## PLEOSDRAFT_1112402 – Protein phosphatase inhibitor 2 in Pleurotus ostreatus

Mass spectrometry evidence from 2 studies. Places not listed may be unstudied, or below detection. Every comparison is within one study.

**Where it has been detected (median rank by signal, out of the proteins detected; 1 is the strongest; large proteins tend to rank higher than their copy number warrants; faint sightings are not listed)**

cultured cells: #2700 of 3900 (1 study)

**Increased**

70% glucose/30% xylose vs glucose only as carbon source — Pleurotus ostreatus mycelium grown in submerged culture — 2.1x (n=2)
30% glucose/70% xylose vs glucose only as carbon source — Pleurotus ostreatus mycelium grown in submerged culture — 1.7x (n=2)